Escherichia coli biofilm metabolites at 0.40% versus 0.01% magnesium sulfate

Biofilms of Escherichia coli were grown for 72 h at 30°C in colony-forming antigen medium containing casamino acids and yeast extract, with magnesium sulfate added at a range of concentrations. Washed biofilm cells were extracted in cold methanol and acetonitrile and analysed by targeted triple-quadrupole LC-MS/MS in positive mode. Magnesium ions act as enzyme cofactors and bridge lipopolysaccharide molecules in the outer membrane, and the study set out to test their influence on biofilm formation.

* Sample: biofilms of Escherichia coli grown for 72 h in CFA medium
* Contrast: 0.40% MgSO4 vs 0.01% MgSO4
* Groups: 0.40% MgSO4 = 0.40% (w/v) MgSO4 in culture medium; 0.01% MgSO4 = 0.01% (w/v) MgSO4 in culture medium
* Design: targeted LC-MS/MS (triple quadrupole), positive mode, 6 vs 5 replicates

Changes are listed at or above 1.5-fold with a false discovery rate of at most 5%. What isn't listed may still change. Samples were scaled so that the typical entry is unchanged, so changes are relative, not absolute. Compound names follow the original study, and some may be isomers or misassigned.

Of 77 compounds compared, 8 were higher and 8 lower in “0.40% MgSO4” than in “0.01% MgSO4”.

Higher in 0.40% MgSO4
* Glutathione disulfide [16-fold]
* Glutathione [5.8-fold]
* Pyridoxal 5'-phosphate [2.9-fold]
* Thiamine [2.7-fold]
* Phosphoenolpyruvic acid [2.7-fold]
* Citrulline [2.5-fold]
* Biotin [2.3-fold]
* Glutamic acid [1.8-fold]

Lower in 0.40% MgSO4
* GABA [5.5-fold]
* N-Acetylcysteine [3.6-fold]
* Dephospho-CoA [2.6-fold]
* Hypoxanthine [2.6-fold]
* dGMP [2.4-fold]
* Isonicotinic acid or Nicotinic acid [2.2-fold]
* Cytidine [2.1-fold]
* Tryptophan [2-fold]

Glutathione, and even more so its disulfide, accumulate at the higher magnesium level, alongside pyridoxal 5'-phosphate, thiamine, phosphoenolpyruvate and citrulline. GABA, a product of the glutamate decarboxylase acid-resistance system, drops more than fivefold while glutamate rises, which points to reduced glutamate decarboxylation. Because magnesium can alter the amount and maturity of biofilm, part of the difference may reflect the physiological state of the cells rather than a direct magnesium effect.